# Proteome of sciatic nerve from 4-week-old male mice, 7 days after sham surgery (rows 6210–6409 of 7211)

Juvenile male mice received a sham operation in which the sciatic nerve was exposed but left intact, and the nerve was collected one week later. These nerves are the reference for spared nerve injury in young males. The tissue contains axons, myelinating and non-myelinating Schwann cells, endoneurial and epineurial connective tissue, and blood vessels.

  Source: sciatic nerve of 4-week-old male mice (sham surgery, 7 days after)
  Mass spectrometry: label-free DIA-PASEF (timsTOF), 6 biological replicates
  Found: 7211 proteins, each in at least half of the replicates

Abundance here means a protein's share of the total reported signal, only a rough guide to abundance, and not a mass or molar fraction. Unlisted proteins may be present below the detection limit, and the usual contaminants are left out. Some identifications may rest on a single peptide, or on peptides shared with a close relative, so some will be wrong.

rank,symbol,accession,name,share (ppm),seen in
6210,Trpv1,Q704Y3,Transient receptor potential cation channel subfamily V member 1,7.1,6/6
6211,Tifa,Q793I8,TRAF-interacting protein with FHA domain-containing protein A,7.1,6/6
6212,Rnf31,Q924T7,E3 ubiquitin-protein ligase RNF31,7.1,6/6
6213,Bcl2,P10417,Apoptosis regulator Bcl-2,7.1,6/6
6214,Coro6,Q920M5,Coronin-6,7.1,5/6
6215,Ppil2,Q9D787,RING-type E3 ubiquitin-protein ligase PPIL2,7.1,6/6
6216,Yipf6,Q8BR70,Protein YIPF6,7.1,6/6
6217,Ttc7a,Q8BGB2,Tetratricopeptide repeat protein 7A,7.1,4/6
6218,Tmem143,Q8VD26,Transmembrane protein 143,7.1,6/6
6219,Ints10,Q8K2A7,Integrator complex subunit 10,7.1,5/6
6220,Usp34,Q6ZQ93,Ubiquitin carboxyl-terminal hydrolase 34,7.1,4/6
6221,Ifi30,Q9ESY9,Gamma-interferon-inducible lysosomal thiol reductase,7.1,6/6
6222,Wipf2,Q6PEV3,WAS/WASL-interacting protein family member 2,7.1,6/6
6223,Fars2,Q99M01,"Phenylalanine--tRNA ligase, mitochondrial",7.1,5/6
6224,Asb6,Q91ZU1,Ankyrin repeat and SOCS box protein 6,7.1,5/6
6225,Itfg2,Q91WI7,KICSTOR complex protein ITFG2,7,5/6
6226,Mtss2,Q6P9S0,Protein MTSS 2,7,5/6
6227,Cwf19l1,Q8CI33,CWF19-like protein 1,7,5/6
6228,Fbxl8,Q8CIG9,F-box/LRR-repeat protein 8,7,5/6
6229,Cpne4,Q8BLR2,Copine-4,7,5/6
6230,Jtb,O88824,Protein JTB,7,4/6
6231,Morc3,F7BJB9,MORC family CW-type zinc finger protein 3,7,6/6
6232,Lgi4,Q8K1S1,Leucine-rich repeat LGI family member 4,7,5/6
6233,Med23,Q80YQ2,Mediator of RNA polymerase II transcription subunit 23,7,6/6
6234,Noc2l,Q9WV70,Nucleolar complex protein 2 homolog,7,6/6
6235,Themis2,Q91YX0,Protein THEMIS2,7,5/6
6236,Ppfibp2,O35711,Liprin-beta-2,7,5/6
6237,Wdr59,Q8C0M0,GATOR2 complex protein WDR59,7,5/6
6238,Riox2,Q8CD15,Ribosomal oxygenase 2,7,6/6
6239,Slc39a11,Q8BWY7,Zinc transporter ZIP11,6.9,5/6
6240,Vill,Q91YD6,Villin-like protein,6.9,6/6
6241,Ly6e,Q64253,Lymphocyte antigen 6E,6.9,5/6
6242,Golga1,Q9CW79,Golgin subfamily A member 1,6.9,5/6
6243,Tssc4,Q9JHE7,U5 small nuclear ribonucleoprotein TSSC4,6.9,5/6
6244,Ptpn21,Q62136,Tyrosine-protein phosphatase non-receptor type 21,6.9,5/6
6245,Rundc3a,O08576,RUN domain-containing protein 3A,6.9,4/6
6246,Angptl1,Q640P2,Angiopoietin-related protein 1,6.9,5/6
6247,Oard1,Q8R5F3,ADP-ribose glycohydrolase OARD1,6.9,4/6
6248,Anapc7,Q9WVM3,Anaphase-promoting complex subunit 7,6.9,5/6
6249,Ddx56,Q9D0R4,Probable ATP-dependent RNA helicase DDX56,6.9,6/6
6250,Ror2,Q9Z138,Tyrosine-protein kinase transmembrane receptor ROR2,6.9,6/6
6251,Cdk12/Cdk13,Q14AX6,Cyclin-dependent kinase 12,6.9,3/6
6252,Mettl7b,Mettl7b,,6.9,6/6
6253,Pank3,Q8R2W9,Pantothenate kinase 3,6.9,4/6
6254,Pde5a,Q8CG03,"cGMP-specific 3',5'-cyclic phosphodiesterase",6.9,4/6
6255,Rsrc2,A2RTL5,Arginine/serine-rich coiled-coil protein 2,6.9,5/6
6256,Zdhhc8,Q5Y5T5,Palmitoyltransferase ZDHHC8,6.9,5/6
6257,Ift27,Q9D0P8,Intraflagellar transport protein 27 homolog,6.9,6/6
6258,Dhx57,Q6P5D3,Putative ATP-dependent RNA helicase DHX57,6.9,5/6
6259,Plekhg3,Q4VAC9,Pleckstrin homology domain-containing family G member 3,6.8,6/6
6260,Dph6,Q9CQ28,Diphthine--ammonia ligase,6.8,5/6
6261,Dido1,Q8C9B9,Death-inducer obliterator 1,6.8,6/6
6262,Phaf1,Q922R1,Phagosome assembly factor 1,6.8,4/6
6263,Rasl12,Q08AT1,Ras-like protein family member 12,6.8,6/6
6264,Fgfr1/Fgfr3/Fgfr4,P16092,Fibroblast growth factor receptor 1,6.8,5/6
6265,Pusl1,A2ADA5,tRNA pseudouridine synthase-like 1,6.8,6/6
6266,Ttc33,Q9D6K7,Tetratricopeptide repeat protein 33,6.8,6/6
6267,Crtac1,Q8R555,Cartilage acidic protein 1,6.8,4/6
6268,Ldhd,Q7TNG8,"Probable D-lactate dehydrogenase, mitochondrial",6.8,5/6
6269,Ddx27,Q921N6,Probable ATP-dependent RNA helicase DDX27,6.8,6/6
6270,Camsap3,Q80VC9,Calmodulin-regulated spectrin-associated protein 3,6.8,6/6
6271,Bloc1s3,Q5U5M8,Biogenesis of lysosome-related organelles complex 1 subunit 3,6.8,6/6
6272,Tead1,P30051,Transcriptional enhancer factor TEF-1,6.8,6/6
6273,Cgrrf1,Q8BMJ7,Cell growth regulator with RING finger domain protein 1,6.8,5/6
6274,Tmod4,Q9JLH8,Tropomodulin-4,6.8,3/6
6275,Nedd1,P33215,Protein NEDD1,6.8,6/6
6276,Dhrs13,Q5SS80,Dehydrogenase/reductase SDR family member 13,6.8,6/6
6277,L3mbtl3,Q8BLB7,Lethal(3)malignant brain tumor-like protein 3,6.8,4/6
6278,Tmem177,Q8BPE4,Transmembrane protein 177,6.8,6/6
6279,Rab3ip,Q68EF0,Rab-3A-interacting protein,6.7,6/6
6280,Clec16a,Q80U30,Protein CLEC16A,6.7,5/6
6281,Nlgn2/Nlgn3/Nlgn4l,Q69ZK9,Neuroligin-2,6.7,6/6
6282,Sos2,Q02384,Son of sevenless homolog 2,6.7,6/6
6283,Tpgs1,Q99MS8,Tubulin polyglutamylase complex subunit 1,6.7,6/6
6284,Adra2a,Q01338,Alpha-2A adrenergic receptor,6.7,6/6
6285,Lmbrd2,Q8C561,G-protein coupled receptor-associated protein LMBRD2,6.7,6/6
6286,Mknk1,O08605,MAP kinase-interacting serine/threonine-protein kinase 1,6.7,6/6
6287,Maff/Mafg/Mafk,O54791,Transcription factor MafF,6.7,3/6
6288,Rnf115,Q9D0C1,E3 ubiquitin-protein ligase RNF115,6.7,4/6
6289,Tsen15,Q8R3W5,tRNA-splicing endonuclease subunit Sen15,6.7,4/6
6290,Insc,Q3HNM7,Protein inscuteable homolog,6.7,5/6
6291,Prr15,Q9D1T5,Proline-rich protein 15,6.7,5/6
6292,Lama3,Q61789,Laminin subunit alpha-3,6.7,5/6
6293,Tor2a,Tor2a,,6.7,5/6
6294,Nab1,Q61122,NGFI-A-binding protein 1,6.7,4/6
6295,Tab3,Q571K4,TGF-beta-activated kinase 1 and MAP3K7-binding protein 3,6.7,5/6
6296,Tex10,Q3URQ0,Testis-expressed protein 10,6.7,6/6
6297,Patj,Q63ZW7,InaD-like protein,6.7,5/6
6298,Nkain2,Q4PNJ2,Sodium/potassium-transporting ATPase subunit beta-1-interacting protein 2,6.6,4/6
6299,Aftph,Q80WT5,Aftiphilin,6.6,6/6
6300,Fblim1,Q71FD7,Filamin-binding LIM protein 1,6.6,5/6
6301,Fam120b,Q6RI63,Constitutive coactivator of peroxisome proliferator-activated receptor gamma,6.6,5/6
6302,Inpp5j,P59644,"Phosphatidylinositol 4,5-bisphosphate 5-phosphatase A",6.6,4/6
6303,Csnk1e,Q9JMK2,Casein kinase I isoform epsilon,6.6,4/6
6304,Tfeb,Q9R210,Transcription factor EB,6.6,6/6
6305,Purg,Q8R4E6,Purine-rich element-binding protein gamma,6.6,6/6
6306,Hspbap1,Q8BK58,HSPB1-associated protein 1,6.6,4/6
6307,Abca3,Q8R420,Phospholipid-transporting ATPase ABCA3,6.6,6/6
6308,Nsd3,Q6P2L6,Histone-lysine N-methyltransferase NSD3,6.6,6/6
6309,Timm10b,Q9WV96,Mitochondrial import inner membrane translocase subunit Tim10 B,6.6,6/6
6310,Gorab,Q8BRM2,RAB6-interacting golgin,6.6,6/6
6311,Smpdl3a,P70158,Cyclic GMP-AMP phosphodiesterase SMPDL3A,6.6,6/6
6312,Nrn1,Q8CFV4,Neuritin,6.6,6/6
6313,Pcdhb14,Q6PB90,Protocadherin beta-14,6.6,4/6
6314,Hmbox1,Q8BJA3,Homeobox-containing protein 1,6.6,4/6
6315,Il3ra,P26952,Interleukin-3 receptor subunit alpha,6.5,5/6
6316,Ppp1r14b,Q62084,Protein phosphatase 1 regulatory subunit 14B,6.5,5/6
6317,Itga11,P61622,Integrin alpha-11,6.5,6/6
6318,Snrk,Q8VDU5,SNF-related serine/threonine-protein kinase,6.5,5/6
6319,Prss23,Q9D6X6,Serine protease 23,6.5,4/6
6320,Npm3,Q9CPP0,Nucleoplasmin-3,6.5,5/6
6321,Prex2,Q3LAC4,"Phosphatidylinositol 3,4,5-trisphosphate-dependent Rac exchanger 2 protein",6.5,6/6
6322,Snx29,Q9D3S3,Sorting nexin-29,6.5,6/6
6323,Aatf,Q9JKX4,Protein AATF,6.5,5/6
6324,Tsc1,Q9EP53,Hamartin,6.5,6/6
6325,Rfesd,Q8K2P6,Rieske domain-containing protein,6.5,4/6
6326,Mrpl32,Q9DCI9,Large ribosomal subunit protein bL32m,6.5,5/6
6327,Slc1a4,O35874,Neutral amino acid transporter A,6.5,6/6
6328,Znf598,Q80YR4,E3 ubiquitin-protein ligase ZNF598,6.5,6/6
6329,Ctdspl2,Q8BG15,CTD small phosphatase-like protein 2,6.5,5/6
6330,R3hcc1,Q8BSI6,R3H and coiled-coil domain-containing protein 1,6.5,5/6
6331,Stxbp5l,Q5DQR4,Syntaxin-binding protein 5-like,6.5,6/6
6332,Wdr20,Q9D5R2,WD repeat-containing protein 20,6.5,5/6
6333,Samd4a,Q8CBY1,Protein Smaug homolog 1,6.5,5/6
6334,Dgkg,Q91WG7,Diacylglycerol kinase gamma,6.5,5/6
6335,Casc3,Q8K3W3,Protein CASC3,6.5,5/6
6336,Phf8,Q80TJ7,Histone lysine demethylase PHF8,6.5,3/6
6337,Mgrn1,Q9D074,E3 ubiquitin-protein ligase MGRN1,6.5,5/6
6338,Mrgbp,Q9DAT2,MRG/MORF4L-binding protein,6.5,5/6
6339,Serpini1,O35684,Neuroserpin,6.5,6/6
6340,Fig4,Q91WF7,Polyphosphoinositide phosphatase,6.5,6/6
6341,Arl11,Q6P3A9,ADP-ribosylation factor-like protein 11,6.5,5/6
6342,Dlk1,Q09163,Protein delta homolog 1,6.5,6/6
6343,Elovl6,Q920L5,Very long chain fatty acid elongase 6,6.5,5/6
6344,Gpn1,Q8VCE2,GPN-loop GTPase 1,6.5,6/6
6345,Arhgef18,Q6P9R4,Rho guanine nucleotide exchange factor 18,6.5,6/6
6346,Spint1,Q9R097,Kunitz-type protease inhibitor 1,6.4,6/6
6347,Ireb2,Q811J3,Iron-responsive element-binding protein 2,6.4,6/6
6348,Cyth2,P63034,Cytohesin-2,6.4,4/6
6349,Macrod2,Q3UYG8,ADP-ribose glycohydrolase MACROD2,6.4,6/6
6350,Ggact,Q923B0,Gamma-glutamylaminecyclotransferase,6.4,6/6
6351,Amy1,P00687,Alpha-amylase 1,6.4,6/6
6352,Ehmt2,Q9Z148,Histone-lysine N-methyltransferase EHMT2,6.4,5/6
6353,Tp53bp2,Q8CG79,Apoptosis-stimulating of p53 protein 2,6.4,6/6
6354,Pcdh15,Q99PJ1,Protocadherin-15,6.4,3/6
6355,Ypel5,P62700,Protein yippee-like 5,6.4,4/6
6356,Chil3,O35744,Chitinase-like protein 3,6.4,4/6
6357,Abl1/Abl2,P00520,Tyrosine-protein kinase ABL1,6.4,5/6
6358,Tgfb3,P17125,Transforming growth factor beta-3 proprotein,6.4,4/6
6359,Gmip,Q6PGG2,GEM-interacting protein,6.4,5/6
6360,Retreg1,Q8VE91,Reticulophagy regulator 1,6.4,6/6
6361,Map3k11,Q80XI6,Mitogen-activated protein kinase kinase kinase 11,6.4,4/6
6362,Zng1,Q8VEH6,Zinc-regulated GTPase metalloprotein activator 1,6.4,6/6
6363,Aox2,Q5SGK3,Aldehyde oxidase 2,6.4,5/6
6364,Ehmt1,Q5DW34,Histone-lysine N-methyltransferase EHMT1,6.4,6/6
6365,Tlr9,Q9EQU3,Toll-like receptor 9,6.4,4/6
6366,Akr1c13,Q8VC28,Aldo-keto reductase family 1 member C13,6.4,5/6
6367,Egfl7,Q9QXT5,Epidermal growth factor-like protein 7,6.4,5/6
6368,Retnlg,Q8K426,Resistin-like gamma,6.4,5/6
6369,Riox1,Q9JJF3,Ribosomal oxygenase 1,6.4,5/6
6370,Znf385a,Q8VD12,Zinc finger protein 385A,6.4,6/6
6371,Adgra2,Q91ZV8,Adhesion G protein-coupled receptor A2,6.4,6/6
6372,Rbks,Q8R1Q9,Ribokinase,6.4,5/6
6373,Pde1b,Q01065,"Dual specificity calcium/calmodulin-dependent 3',5'-cyclic nucleotide phosphodiesterase 1B",6.4,6/6
6374,Rxra,P28700,Retinoic acid receptor RXR-alpha,6.4,5/6
6375,Ap5z1,Q3U829,AP-5 complex subunit zeta-1,6.4,5/6
6376,Shank3,Q4ACU6,SH3 and multiple ankyrin repeat domains protein 3,6.4,6/6
6377,Phkg2,Q9DB30,"Phosphorylase b kinase gamma catalytic chain, liver/testis isoform",6.3,5/6
6378,Foxred1,Q3TQB2,FAD-dependent oxidoreductase domain-containing protein 1,6.3,6/6
6379,Pck1,Q9Z2V4,"Phosphoenolpyruvate carboxykinase, cytosolic [GTP]",6.3,4/6
6380,Utp20,Q5XG71,Small subunit processome component 20 homolog,6.3,5/6
6381,Cttnbp2,B9EJA2,Cortactin-binding protein 2,6.3,5/6
6382,Rgma,Q6PCX7,Repulsive guidance molecule A,6.3,5/6
6383,Mrpl20,Q9CQL4,Large ribosomal subunit protein bL20m,6.3,5/6
6384,Arl14ep,Q8BIX3,ARL14 effector protein,6.3,6/6
6385,Bysl,O54825,Bystin,6.3,6/6
6386,Cbx6,Q9DBY5,Chromobox protein homolog 6,6.3,6/6
6387,Mitd1,Q8VDV8,MIT domain-containing protein 1,6.3,4/6
6388,Rngtt,O55236,mRNA-capping enzyme,6.3,6/6
6389,Tspan31,Q9CQ88,Tetraspanin-31,6.3,6/6
6390,Smpd1,Q04519,Sphingomyelin phosphodiesterase,6.3,5/6
6391,Tmem87b,Q8BKU8,Transmembrane protein 87B,6.3,5/6
6392,Decr2,Q9WV68,"Peroxisomal 2,4-dienoyl-CoA reductase [(3E)-enoyl-CoA-producing]",6.3,6/6
6393,Hecw2,Q6I6G8,E3 ubiquitin-protein ligase HECW2,6.3,5/6
6394,Map4k3,Q99JP0,Mitogen-activated protein kinase kinase kinase kinase 3,6.3,6/6
6395,Ubr5,Q80TP3,E3 ubiquitin-protein ligase UBR5,6.3,6/6
6396,Ctu1,Q99J10,Cytoplasmic tRNA 2-thiolation protein 1,6.3,6/6
6397,Dvl1,P51141,Segment polarity protein dishevelled homolog DVL-1,6.3,6/6
6398,Agmo,Q8BS35,Alkylglycerol monooxygenase,6.3,6/6
6399,Nlgn3,Q8BYM5,Neuroligin-3,6.3,6/6
6400,Serpina7,P61939,Thyroxine-binding globulin,6.3,4/6
6401,Nars2,Q8BGV0,Asparaginyl-tRNA synthetase,6.3,6/6
6402,Mapk7,Q9WVS8,Mitogen-activated protein kinase 7,6.3,6/6
6403,Tsc22d1,P62500,TSC22 domain family protein 1,6.2,5/6
6404,Atg2a,Q6P4T0,Autophagy-related protein 2 homolog A,6.2,5/6
6405,Ints6,Q6PCM2,Integrator complex subunit 6,6.2,6/6
6406,Il10rb,Q61190,Interleukin-10 receptor subunit beta,6.2,5/6
6407,Medag,Q14BA6,Mesenteric estrogen-dependent adipogenesis protein,6.2,4/6
6408,Map3k7,Q62073,Mitogen-activated protein kinase kinase kinase 7,6.2,6/6
6409,Tek,Q02858,Angiopoietin-1 receptor,6.2,5/6